**BAAT/acyl-CoA thioester hydrolase protein (CELE_W03D8.8), Caenorhabditis elegans**

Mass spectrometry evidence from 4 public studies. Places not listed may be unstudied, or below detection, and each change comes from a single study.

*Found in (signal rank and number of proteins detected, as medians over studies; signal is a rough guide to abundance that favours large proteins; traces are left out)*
whole animal — no. 1400 of 6000 (1 study)
intestine — no. 1200 of 1800 (1 study)

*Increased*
whole adult Caenorhabditis elegans worms fed E. coli HT115; tif-1A RNAi vs control RNAi at adult day 12: quantified only in tif-1A day 12 (n=5)

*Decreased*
whole L1 larvae of Caenorhabditis elegans (wild type N2); UV-B (60 mJ/cm2, 6 h) vs mock treatment: 1.9-fold (n=5)
whole L1 larvae of Caenorhabditis elegans lin-52(n771) mutants; UV-B (60 mJ/cm2, 6 h) vs mock treatment: 2.7-fold (n=5)
whole adult Caenorhabditis elegans worms fed E. coli HT115; adult day 12 vs adult day 2, both control RNAi: quantified only in control day 2 (n=5)

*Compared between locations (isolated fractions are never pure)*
Caenorhabditis elegans; gonad vs intestine, tissue pooled from five worms: quantified only in intestine, 5 worms (n=4)